Apis mellifera 552722 Glyoxalase domain-containing protein 4

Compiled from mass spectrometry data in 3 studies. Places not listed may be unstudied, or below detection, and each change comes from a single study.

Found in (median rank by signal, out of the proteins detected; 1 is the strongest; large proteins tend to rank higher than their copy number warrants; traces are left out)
venom | no. 260 of 450 (1 study)
whole body | no. 500 of 1700 (1 study)
sperm | no. 880 of 3400 (1 study)